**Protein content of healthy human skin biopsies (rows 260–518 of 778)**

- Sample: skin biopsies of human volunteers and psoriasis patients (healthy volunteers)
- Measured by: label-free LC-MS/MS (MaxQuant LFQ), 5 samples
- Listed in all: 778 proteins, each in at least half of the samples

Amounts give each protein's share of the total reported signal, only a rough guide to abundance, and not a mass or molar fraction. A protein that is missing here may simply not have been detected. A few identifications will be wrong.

- Complement factor H (CFH) [P08603] | 0.024%
- IgG H chain (S6B291) | 0.024%, seen in 4 of 5
- Elongation factor 1-gamma (EEF1G) [P26641] | 0.024%
- Malate dehydrogenase, cytoplasmic (MDH1) [P40925] | 0.024%
- Fibronectin (FN1) [P02751] | 0.024%
- Superoxide dismutase [Cu-Zn] (SOD1) [P00441] | 0.023%
- Large ribosomal subunit protein uL30 (RPL7) [P18124] | 0.023%
- Uncharacterized protein DKFZp686C11235 (DKFZp686C11235) [Q6MZV7] | 0.023%
- Septin-7 (SEPTIN7) [Q16181] | 0.023%
- RPL14 protein (RPL14) [Q6IPH7] | 0.022%
- Caldesmon (CALD1) [Q05682] | 0.022%
- Fatty acid synthase (FASN) [P49327] | 0.022%
- Keratin, type II cytoskeletal 79 (KRT79) [Q5XKE5] | 0.022%, seen in 3 of 5
- Cysteine and glycine-rich protein 1 (CSRP1) [P21291] | 0.022%
- Large ribosomal subunit protein uL2 (RPL8) [P62917] | 0.022%
- Prothrombin (F2) [P00734] | 0.022%
- X-ray repair cross-complementing protein 6 (XRCC6) [P12956] | 0.022%
- ATP synthase peripheral stalk subunit OSCP, mitochondrial (ATP5PO) [P48047] | 0.022%
- Isocitrate dehydrogenase [NADP] cytoplasmic (IDH1) [O75874] | 0.022%
- Trifunctional enzyme subunit alpha, mitochondrial (HADHA) [P40939] | 0.022%
- Prohibitin-2 (PHB2) [Q99623] | 0.022%
- Plastin-3 (PLS3) [P13797] | 0.022%
- 10 kDa heat shock protein, mitochondrial (HSPE1) [P61604] | 0.021%
- Large ribosomal subunit protein eL15 (RPL15) [P61313] | 0.021%
- Heterogeneous nuclear ribonucleoprotein D0 (HNRNPD) [Q14103] | 0.021%
- Large ribosomal subunit protein uL22 (RPL17) [P18621] | 0.021%
- Myosin regulatory light chain 12A (MYL12A/MYL12B) [P19105] | 0.021%
- Large ribosomal subunit protein uL6 (RPL9) [P32969] | 0.021%, seen in 4 of 5
- Perilipin-3 (PLIN3) [O60664] | 0.021%
- Parkinson disease protein 7 (PARK7) [Q99497] | 0.02%, seen in 4 of 5
- Elongation factor Tu, mitochondrial (TUFM) [P49411] | 0.02%
- Large ribosomal subunit protein uL15 (RPL27A) [P46776] | 0.02%, seen in 4 of 5
- Desmocollin-3 (DSC3) [Q14574] | 0.02%
- Large ribosomal subunit protein eL28 (RPL28) [P46779] | 0.02%
- Guanine nucleotide-binding protein G(i) subunit alpha-2 (GNAI2) [P04899] | 0.02%
- Small ribosomal subunit protein uS8 (RPS15A) [P62244] | 0.02%
- T-complex protein 1 subunit gamma (CCT3) [P49368] | 0.02%
- Apolipoprotein C-III (APOC3) [P02656] | 0.02%
- Heparin cofactor 2 (SERPIND1) [P05546] | 0.02%
- Synaptic vesicle membrane protein VAT-1 homolog (VAT1) [Q99536] | 0.02%
- Prothymosin alpha (PTMA) [P06454] | 0.019%
- Fatty acid-binding protein 5 (FABP5) [Q01469] | 0.019%
- Adenosine 5'-monophosphoramidase HINT1 (HINT1) [P49773] | 0.019%
- Neutral alpha-glucosidase AB (GANAB) [Q14697] | 0.019%
- Large ribosomal subunit protein eL32 (RPL32) [P62910] | 0.019%
- Large ribosomal subunit protein eL18 (RPL18) [Q07020] | 0.019%
- Protein S100-A8 (S100A8) [P05109] | 0.019%, seen in 3 of 5
- Glycogen phosphorylase, brain form (PYGB) [P11216] | 0.018%
- 4-trimethylaminobutyraldehyde dehydrogenase (ALDH9A1) [P49189] | 0.018%
- Protein AMBP (AMBP) [P02760] | 0.018%, seen in 4 of 5
- GCT-A5 light chain variable region (A0A0X9UWL5) | 0.018%
- Zinc-alpha-2-glycoprotein (AZGP1) [P25311] | 0.018%
- Large ribosomal subunit protein uL29 (RPL35) [P42766] | 0.018%
- Plastin-2 (LCP1) [P13796] | 0.018%
- D-3-phosphoglycerate dehydrogenase (PHGDH) [O43175] | 0.018%
- Small ribosomal subunit protein uS9 (RPS16) [P62249] | 0.018%, seen in 4 of 5
- Large ribosomal subunit protein uL23 (RPL23A) [P62750] | 0.018%
- Large ribosomal subunit protein uL5 (RPL11) [P62913] | 0.018%
- Actin-related protein 2/3 complex subunit 4 (ARPC4) [P59998] | 0.018%
- Microfibril-associated glycoprotein 4 (MFAP4) [P55083] | 0.017%, seen in 3 of 5
- Large ribosomal subunit protein uL10 (RPLP0) [P05388] | 0.017%
- Isocitrate dehydrogenase [NADP], mitochondrial (IDH2) [P48735] | 0.017%
- Small ribosomal subunit protein uS17 (RPS11) [P62280] | 0.017%, seen in 4 of 5
- Septin-2 (SEPTIN2) [Q15019] | 0.017%
- Sodium/potassium-transporting ATPase subunit alpha-1 (ATP1A1) [P05023] | 0.017%
- Core histone macro-H2A.1 (MACROH2A1) [O75367] | 0.017%, seen in 4 of 5
- Protein POF1B (POF1B) [Q8WVV4] | 0.017%
- Heat shock 70 kDa protein 6 (HSPA6) [P17066] | 0.017%, seen in 4 of 5
- Keratinocyte differentiation-associated protein (KRTDAP) [P60985] | 0.017%
- Alpha-1-antitrypsin (SERPINA1) [P01009] | 0.017%
- Poly(rC)-binding protein 1 (PCBP1) [Q15365] | 0.017%
- Band 3 anion transport protein (SLC4A1) [P02730] | 0.017%
- Programmed cell death 6-interacting protein (PDCD6IP) [Q8WUM4] | 0.016%
- Cytochrome b-c1 complex subunit 2, mitochondrial (UQCRC2) [P22695] | 0.016%
- Eukaryotic translation initiation factor 5A-1 (EIF5A/EIF5A2/EIF5AL1) [P63241] | 0.016%, seen in 4 of 5
- Guanine nucleotide-binding protein G(I)/G(S)/G(T) subunit beta-1 (GNB1) [P62873] | 0.016%
- Protein S100-A16 (S100A16) [Q96FQ6] | 0.016%
- Cytoskeleton-associated protein 4 (CKAP4) [Q07065] | 0.016%
- Eukaryotic initiation factor 4A-I (EIF4A1) [P60842] | 0.016%
- Ferritin light chain (FTL) [P02792] | 0.016%
- SH3 domain-binding glutamic acid-rich-like protein 3 (SH3BGRL3) [Q9H299] | 0.016%, seen in 4 of 5
- Clusterin (CLU) [P10909] | 0.016%
- Fibromodulin (FMOD) [Q06828] | 0.016%, seen in 4 of 5
- Large ribosomal subunit protein uL3 (RPL3) [P39023] | 0.016%
- Keratin, type II cytoskeletal 7 (KRT7) [P08729] | 0.016%
- Stress-70 protein, mitochondrial (HSPA9) [P38646] | 0.016%
- Beta-2-glycoprotein 1 (APOH) [P02749] | 0.016%
- Lamin-B1 (LMNB1) [P20700] | 0.016%
- Large ribosomal subunit protein eL20 (RPL18A) [Q02543] | 0.015%, seen in 4 of 5
- Transforming protein RhoA (RHOA) [P61586] | 0.015%
- L-lactate dehydrogenase B chain (LDHB) [P07195] | 0.015%
- Small ribosomal subunit protein uS12 (RPS23) [P62266] | 0.015%
- Small ribosomal subunit protein eS7 (RPS7) [P62081] | 0.015%, seen in 4 of 5
- Splicing factor, proline- and glutamine-rich (SFPQ) [P23246] | 0.015%
- Superoxide dismutase [Mn], mitochondrial (SOD2) [P04179] | 0.015%, seen in 4 of 5
- Small ribosomal subunit protein eS25 (RPS25) [P62851] | 0.015%, seen in 4 of 5
- 14-3-3 protein theta (YWHAQ) [P27348] | 0.015%
- Unconventional myosin-Ic (MYO1C) [O00159] | 0.015%
- Cellular retinoic acid-binding protein 2 (CRABP2) [P29373] | 0.014%, seen in 4 of 5
- Dermokine (DMKN) [Q6E0U4] | 0.014%
- Large ribosomal subunit protein uL24 (RPL26) [P61254] | 0.014%
- Heterogeneous nuclear ribonucleoprotein H (HNRNPH1) [P31943] | 0.014%
- Spliceosome RNA helicase DDX39B (DDX39B) [Q13838] | 0.014%
- Large ribosomal subunit protein uL13 (RPL13A) [P40429] | 0.014%
- Interleukin enhancer-binding factor 3 (ILF3) [Q12906] | 0.014%
- Proteasome activator complex subunit 1 (PSME1) [Q06323] | 0.014%, seen in 4 of 5
- Olfactomedin-like protein 3 (OLFML3) [Q9NRN5] | 0.014%, seen in 4 of 5
- Small ribosomal subunit protein uS10 (RPS20) [P60866] | 0.014%, seen in 4 of 5
- CD44 antigen (CD44) [P16070] | 0.014%, seen in 4 of 5
- T-complex protein 1 subunit theta (CCT8) [P50990] | 0.014%
- X-ray repair cross-complementing protein 5 (XRCC5) [P13010] | 0.014%
- Catenin alpha-1 (CTNNA1) [P35221] | 0.014%
- Proliferation-associated protein 2G4 (PA2G4) [Q9UQ80] | 0.013%
- Ribonuclease inhibitor (RNH1) [P13489] | 0.013%
- Caveolae-associated protein 3 (CAVIN3) [Q969G5] | 0.013%
- Dihydropyrimidinase-related protein 3 (DPYSL3) [Q14195] | 0.013%
- Collagen alpha-2(V) chain (COL5A2) [P05997] | 0.013%, seen in 3 of 5
- Peroxiredoxin-6 (PRDX6) [P30041] | 0.013%, seen in 4 of 5
- Large ribosomal subunit protein uL11 (RPL12) [P30050] | 0.013%, seen in 4 of 5
- Large ribosomal subunit protein eL22 (RPL22) [P35268] | 0.013%, seen in 4 of 5
- F-actin-capping protein subunit beta (CAPZB) [P47756] | 0.013%
- Target of Nesh-SH3 (ABI3BP) [Q7Z7G0] | 0.013%
- Plasminogen (PLG) [P00747] | 0.013%
- Small ribosomal subunit protein eS6 (RPS6) [P62753] | 0.013%, seen in 4 of 5
- Anti-FactorVIII scFv (A2KBC6) | 0.013%
- Heterochromatin protein 1-binding protein 3 (HP1BP3) [Q5SSJ5] | 0.013%
- Elongation factor 1-delta (EEF1D) [P29692] | 0.012%
- Acetyl-CoA acetyltransferase, mitochondrial (ACAT1) [P24752] | 0.012%
- Complement component C9 (C9) [P02748] | 0.012%
- Large ribosomal subunit protein eL24 (RPL24) [P83731] | 0.012%
- Small ribosomal subunit protein eS12 (RPS12) [P25398] | 0.012%
- Non-POU domain-containing octamer-binding protein (NONO) [Q15233] | 0.012%
- Catenin beta-1 (CTNNB1) [P35222] | 0.012%, seen in 4 of 5
- Heterogeneous nuclear ribonucleoprotein R (HNRNPR) [O43390] | 0.012%, seen in 4 of 5
- Myosin regulatory light polypeptide 9 (MYL9) [P24844] | 0.012%, seen in 4 of 5
- Leucine-rich alpha-2-glycoprotein (LRG1) [P02750] | 0.011%
- Leukocyte elastase inhibitor (SERPINB1) [P30740] | 0.011%
- Large ribosomal subunit protein eL29 (RPL29) [P47914] | 0.011%
- Large ribosomal subunit protein eL21 (RPL21) [P46778] | 0.011%, seen in 4 of 5
- Very long-chain specific acyl-CoA dehydrogenase, mitochondrial (ACADVL) [P49748] | 0.011%
- Small ribosomal subunit protein uS5 (RPS2) [P15880] | 0.011%, seen in 4 of 5
- Microtubule-associated protein 4 (MAP4) [P27816] | 0.011%
- Fascin (FSCN1) [Q16658] | 0.011%
- Peroxiredoxin-5, mitochondrial (PRDX5) [P30044] | 0.011%
- Proteasome subunit alpha type-7 (PSMA7) [O14818] | 0.011%
- Aldehyde dehydrogenase 1A1 (ALDH1A1) [P00352] | 0.011%
- Alcohol dehydrogenase class-3 (ADH5) [P11766] | 0.011%
- Delta(3,5)-Delta(2,4)-dienoyl-CoA isomerase, mitochondrial (ECH1) [Q13011] | 0.011%
- T-complex protein 1 subunit zeta (CCT6A) [P40227] | 0.011%, seen in 4 of 5
- Rho GDP-dissociation inhibitor 2 (ARHGDIB) [P52566] | 0.011%
- T-complex protein 1 subunit alpha (TCP1) [P17987] | 0.011%
- Protein SET (SET/SETSIP) [Q01105] | 0.011%
- Large ribosomal subunit protein eL19 (RPL19) [P84098] | 0.01%, seen in 4 of 5
- F-actin-capping protein subunit alpha-1 (CAPZA1) [P52907] | 0.01%, seen in 4 of 5
- Ras-related protein Rap-1b (RAP1B/RAP1A) [P61224] | 0.01%
- Versican core protein (VCAN) [P13611] | 0.01%, seen in 4 of 5
- Small ribosomal subunit protein uS7 (RPS5) [P46782] | 0.01%, seen in 4 of 5
- Fatty acid-binding protein, adipocyte (FABP4) [P15090] | 0.01%
- Spectrin beta chain, non-erythrocytic 2 (SPTBN2) [O15020] | 0.01%
- Actin-related protein 2 (ACTR2) [P61160] | 0.0099%, seen in 4 of 5
- Proteasome subunit alpha type-5 (PSMA5) [P28066] | 0.0099%
- Aconitate hydratase, mitochondrial (ACO2) [Q99798] | 0.0098%
- Transmembrane emp24 domain-containing protein 10 (TMED10) [P49755] | 0.0097%
- Cytosol aminopeptidase (LAP3) [P28838] | 0.0096%
- Aldo-keto reductase family 1 member C1 (AKR1C1) [Q04828] | 0.0096%, seen in 3 of 5
- Cell division control protein 42 homolog (CDC42) [P60953] | 0.0095%
- Hexokinase-1 (HK1) [P19367] | 0.0095%
- Ras-related C3 botulinum toxin substrate 1 (RAC1/RAC3) [P63000] | 0.0094%
- Transmembrane protein 43 (TMEM43) [Q9BTV4] | 0.0093%
- Collagen alpha-1(XII) chain (COL12A1) [Q99715] | 0.0093%
- Calnexin (CANX) [P27824] | 0.0093%
- Arginase-1 (ARG1) [P05089] | 0.0093%, seen in 4 of 5
- T-complex protein 1 subunit beta (CCT2) [P78371] | 0.0093%
- Translationally-controlled tumor protein (TPT1) [P13693] | 0.0093%, seen in 4 of 5
- Methanethiol oxidase (SELENBP1) [Q13228] | 0.0092%, seen in 4 of 5
- IBM-B2 heavy chain variable region (A0A125QYY9) | 0.0091%
- Immunoglobulin gamma-1 heavy chain (IGHG1) [P0DOX5] | 0.0091%, seen in 4 of 5
- Serpin B3 (SERPINB3) [P29508] | 0.009%, seen in 4 of 5
- Tubulin alpha-4A chain (TUBA4A) [P68366] | 0.009%, seen in 4 of 5
- High mobility group protein B2 (HMGB2) [P26583] | 0.009%
- Cytoplasmic dynein 1 heavy chain 1 (DYNC1H1) [Q14204] | 0.0089%
- Cytochrome b-c1 complex subunit 1, mitochondrial (UQCRC1) [P31930] | 0.0089%, seen in 4 of 5
- Dihydrolipoyl dehydrogenase, mitochondrial (DLD) [P09622] | 0.0088%
- Aspartate aminotransferase, mitochondrial (GOT2) [P00505] | 0.0088%, seen in 4 of 5
- Hydroxyacyl-coenzyme A dehydrogenase, mitochondrial (HADH) [Q16836] | 0.0087%
- T-complex protein 1 subunit eta (CCT7) [Q99832] | 0.0087%
- Large ribosomal subunit protein eL38 (RPL38) [P63173] | 0.0087%, seen in 4 of 5
- Complement C1q subcomponent subunit C (C1QC) [P02747] | 0.0086%
- cDNA FLJ60647, highly similar to Keratin, type II cytoskeletal 6B (B4DKV4) | 0.0086%, seen in 4 of 5
- Adapter SH3BGRL (SH3BGRL) [O75368] | 0.0086%
- Large ribosomal subunit protein eL27 (RPL27) [P61353] | 0.0086%, seen in 4 of 5
- Myosin-14 (MYH14) [Q7Z406] | 0.0085%
- Stomatin (STOM) [P27105] | 0.0084%, seen in 4 of 5
- Tetranectin (CLEC3B) [P05452] | 0.0084%, seen in 3 of 5
- Histone H1.10 (H1-10) [Q92522] | 0.0084%, seen in 4 of 5
- Small ribosomal subunit protein uS19 (RPS15) [P62841] | 0.0083%, seen in 4 of 5
- Protein disulfide-isomerase A6 (PDIA6) [Q15084] | 0.0082%, seen in 4 of 5
- Thioredoxin-dependent peroxide reductase, mitochondrial (PRDX3) [P30048] | 0.0082%
- Actin-related protein 2/3 complex subunit 2 (ARPC2) [O15144] | 0.0082%
- Calpain-1 catalytic subunit (CAPN1) [P07384] | 0.0081%
- Small ribosomal subunit protein uS11 (RPS14) [P62263] | 0.0081%, seen in 4 of 5
- Collagen alpha-1(V) chain (COL5A1) [P20908] | 0.0079%, seen in 3 of 5
- Collagen alpha-1(III) chain (COL3A1) [P02461] | 0.0079%, seen in 3 of 5
- Protein NDRG1 (NDRG1) [Q92597] | 0.0078%
- Apolipoprotein D (APOD) [P05090] | 0.0078%, seen in 4 of 5
- Immunoglobulin kappa constant (IGKC) [P01834] | 0.0077%, seen in 4 of 5
- Dihydrolipoyllysine-residue succinyltransferase component of 2-oxoglutarate dehydrogenase complex, mitochondrial (DLST) [P36957] | 0.0077%
- Creatine kinase U-type, mitochondrial (CKMT1A) [P12532] | 0.0077%
- Catenin delta-1 (CTNND1) [O60716] | 0.0076%, seen in 4 of 5
- T-complex protein 1 subunit epsilon (CCT5) [P48643] | 0.0076%
- Bleomycin hydrolase (BLMH) [Q13867] | 0.0076%, seen in 4 of 5
- Tumor-associated calcium signal transducer 2 (TACSTD2) [P09758] | 0.0076%
- Trifunctional enzyme subunit beta, mitochondrial (HADHB) [P55084] | 0.0075%, seen in 4 of 5
- T-complex protein 1 subunit delta (CCT4) [P50991] | 0.0075%, seen in 4 of 5
- 6-phosphogluconate dehydrogenase, decarboxylating (PGD) [P52209] | 0.0074%
- Glyoxalase domain-containing protein 4 (GLOD4) [Q9HC38] | 0.0074%, seen in 4 of 5
- Major vault protein (MVP) [Q14764] | 0.0074%
- Src substrate cortactin (CTTN) [Q14247] | 0.0074%, seen in 4 of 5
- Hemoglobin subunit gamma-1 (HBG1) [P69891] | 0.0074%, seen in 4 of 5
- cDNA FLJ60424, highly similar to Junction plakoglobin (B4DE59) | 0.0073%, seen in 4 of 5
- Cytochrome b5 (CYB5A) [P00167] | 0.0072%
- Calmodulin-like protein 3 (CALML3) [P27482] | 0.0072%, seen in 3 of 5
- Serpin B6 (SERPINB6) [P35237] | 0.0072%
- Small ribosomal subunit protein eS10 (RPS10) [P46783] | 0.0072%, seen in 4 of 5
- RNA-binding protein 3 (RBM3) [P98179] | 0.0072%, seen in 4 of 5
- Large ribosomal subunit protein eL30 (RPL30) [P62888] | 0.0072%, seen in 4 of 5
- SERPINE1 mRNA-binding protein 1 (SERBP1) [Q8NC51] | 0.0072%, seen in 4 of 5
- Septin-11 (SEPTIN11) [Q9NVA2] | 0.0072%
- Aldo-keto reductase family 1 member A1 (AKR1A1) [P14550] | 0.0071%
- Annexin A7 (ANXA7) [P20073] | 0.0071%, seen in 4 of 5
- Stress-induced-phosphoprotein 1 (STIP1) [P31948] | 0.0071%
- Ras-related protein Rab-5C (RAB5C) [P51148] | 0.007%, seen in 3 of 5
- Prohibitin 1 (PHB1) [P35232] | 0.007%, seen in 3 of 5
- Actin-related protein 3 (ACTR3) [P61158] | 0.007%
- Serine/threonine-protein phosphatase 2A 65 kDa regulatory subunit A alpha isoform (PPP2R1A) [P30153] | 0.007%, seen in 4 of 5
- Ankyrin-1 (ANK1) [P16157] | 0.0069%, seen in 4 of 5
- F-box only protein 50 (NCCRP1) [Q6ZVX7] | 0.0069%, seen in 4 of 5
- Nucleosome assembly protein 1-like 4 (NAP1L4) [Q99733] | 0.0069%, seen in 4 of 5
- Coronin-1A (CORO1A) [P31146] | 0.0068%, seen in 3 of 5
- Ubiquitin-conjugating enzyme E2 N (UBE2N) [P61088] | 0.0068%
- Proteasome activator complex subunit 2 (PSME2) [Q9UL46] | 0.0068%, seen in 4 of 5
- Septin-9 (SEPTIN9) [Q9UHD8] | 0.0067%
- Large ribosomal subunit protein uL14 (RPL23) [P62829] | 0.0067%, seen in 4 of 5
- NADH-cytochrome b5 reductase 3 (CYB5R3) [P00387] | 0.0067%
- Small ribosomal subunit protein uS14 (RPS29) [P62273] | 0.0067%
- Histidine-rich glycoprotein (HRG) [P04196] | 0.0067%
- Ras-related protein Rab-7a (RAB7A) [P51149] | 0.0067%, seen in 4 of 5
- ATP-dependent RNA helicase DDX3X (DDX3X) [O00571] | 0.0066%, seen in 4 of 5
- Lymphocyte antigen 6D (LY6D) [Q14210] | 0.0066%
- Large ribosomal subunit protein eL31 (RPL31) [P62899] | 0.0065%, seen in 4 of 5
- Staphylococcal nuclease domain-containing protein 1 (SND1) [Q7KZF4] | 0.0065%, seen in 4 of 5
- rRNA 2'-O-methyltransferase fibrillarin (FBL) [P22087] | 0.0065%, seen in 4 of 5
- Keratin, type I cytoskeletal 16 (KRT16) [P08779] | 0.0064%, seen in 4 of 5
- Heterogeneous nuclear ribonucleoprotein A0 (HNRNPA0) [Q13151] | 0.0064%
- Small ubiquitin-related modifier 2 (SUMO2) [P61956] | 0.0064%, seen in 4 of 5
- Liver carboxylesterase 1 (CES1) [P23141] | 0.0064%, seen in 4 of 5
- Tubulin beta-2A chain (TUBB2A) [Q13885] | 0.0064%, seen in 3 of 5
- Dynein light chain 1, cytoplasmic (DYNLL1) [P63167] | 0.0064%
- Sorting nexin-2 (SNX2) [O60749] | 0.0064%, seen in 4 of 5